Mus musculus Protein argonaute-3 (Ago3)

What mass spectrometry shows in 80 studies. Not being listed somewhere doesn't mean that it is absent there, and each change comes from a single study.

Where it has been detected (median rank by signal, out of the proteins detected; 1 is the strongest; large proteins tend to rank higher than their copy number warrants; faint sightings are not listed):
• liver endothelial cells	rank 910 of 4100 (1 study)
• muscle stem cells	rank 1800 of 6900 (1 study)
• right ventricle	rank 1700 of 4800 (2 studies, 870 to 2500)
• MIN6 cells	rank 2300 of 8300 (1 study)
• liver sinusoidal endothelial cells	rank 2100 of 6500 (1 study)
• glomerulus	rank 2500 of 7400 (2 studies, 2400 to 2600)
• quadriceps muscle	rank 2100 of 4000 (1 study)
• thoracic aorta	rank 3000 of 7900 (1 study)
• left ventricle	rank 2300 of 4800 (3 studies, 800 to 3600)
• heart left ventricle	rank 2500 of 5100 (1 study)
• Th17 cells	rank 2000 of 3100 (1 study)
• kidney glomerulus	rank 3400 of 8800 (1 study)
• glomerular endothelial cells	rank 2300 of 4000 (1 study)
• spleen	rank 3600 of 8800 (2 studies, 1700 to 5400)
• late 1-cell embryo	rank 2900 of 5200 (2 studies, 2800 to 2900)
• MII oocytes	rank 2900 of 5200 (2 studies, 2800 to 3000)
• late 2-cell embryo	rank 3000 of 5200 (2 studies, 2800 to 3100)
• brain endothelial cells	rank 3500 of 7200 (1 study)
• cardiomyocytes	rank 3200 of 5800 (2 studies, 2800 to 3600)
• glomeruli	rank 4200 of 9700 (1 study)
• left atrium	rank 3100 of 5300 (2 studies, 2500 to 3700)
• heart	rank 3300 of 5900 (5 studies, 2700 to 4100)
• forebrain	rank 3900 of 7600 (1 study)
• hypothalamus	rank 3500 of 6000 (1 study)
• retina	rank 3700 of 6700 (4 studies, 2400 to 4100)
• cerebellum	rank 3700 of 6600 (3 studies, 3600 to 3800)
• stomach	rank 4000 of 7700 (1 study)
• striatum	rank 3900 of 7200 (4 studies, 2900 to 4200)
• liver	rank 4000 of 7300 (13 studies, middle half 3100 to 4900)
• colon (Mus musculus with Citrobacter rodentium)	rank 3200 of 4700 (1 study)
• aorta	rank 3300 of 4800 (1 study)
• spermatocytes	rank 4300 of 7000 (1 study)
• adipose tissue	rank 4300 of 6500 (1 study)
• kidney	rank 4600 of 7400 (3 studies, 3000 to 4700)
• prefrontal cortex	rank 4300 of 6200 (1 study)
• microglia	rank 4700 of 7400 (1 study)
• dorsal root ganglion	rank 5200 of 8800 (2 studies)
• kidney tubules	rank 4500 of 6600 (1 study)
• thalamus	rank 5200 of 8800 (1 study)
• brain	rank 5200 of 8300 (5 studies, 4300 to 5900)
• cerebral cortex	rank 5100 of 7900 (2 studies, 5000 to 5100)
• embryonic fibroblasts	rank 5400 of 8400 (2 studies, 5300 to 5500)
• testis	rank 5900 of 9600 (2 studies, 5300 to 6500)
• gonadal white adipocytes	rank 5300 of 7600 (1 study)
• hepatoma cells	rank 5700 of 8600 (1 study)
• lung	rank 6200 of 9700 (1 study)
• subcutaneous adipose tissue	rank 5900 of 8700 (1 study)
• visceral adipose tissue	rank 6000 of 8700 (1 study)

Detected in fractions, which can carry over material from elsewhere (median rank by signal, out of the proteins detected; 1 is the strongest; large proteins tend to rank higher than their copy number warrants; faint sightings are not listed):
• retina, membranes	rank 1200 of 4200 (1 study)

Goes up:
• Compound 27 Elovl1 inhibitor (7 days) vs vehicle — membrane fraction of bone marrow cells from INR leukemic mice co-cultured with bone marrow endothelial cells — 1.5× (n=3)
• 4 weeks vs 1 week of age — brain of C57BL/6J mice — quantified only in 4 weeks (n=9)
• T-cadherin siRNA vs control siRNA — C2C12 mouse myotubes — 1.5× (n=4)
• HCC recurrence vs no recurrence — distant normal liver tissue of mice with hepatocellular carcinoma — 1.5× (n=7)
• Ndufs4 knockout vs non-targeting control — allograft tumors of mouse melanoma cells grown in C57BL/6 mice — 1.5× (n=4)

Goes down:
• 32 °C vs 37 °C, both in 350 mOsm/l medium — quiescent primary lung fibroblasts from mice, grown to confluence in culture — 1.4× (n=2)
• 4F mini-oocytes (day 21) vs in vivo fully grown oocytes — oocyte-like cells (mini-oocytes) induced in culture from mouse embryonic stem cells vs fully grown oocytes collected from ovaries of mice — 4.3× (n=3)
• 8F mini-oocytes (day 21) vs in vivo fully grown oocytes — oocyte-like cells (mini-oocytes) induced in culture from mouse embryonic stem cells vs fully grown oocytes collected from ovaries of mice — 2.9× (n=3)

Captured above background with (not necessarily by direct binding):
• HA ribosome pull-down vs control without HA, after transverse aortic constriction — TRAP eluates from hearts of RiboTag mice — quantified only in TAC HA (n=4)

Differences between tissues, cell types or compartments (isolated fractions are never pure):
• kidney vs brain — Mus musculus — 1.3× lower (n=2)
• podocytes vs endothelial cells — Mus musculus — 1.6× lower (n=5)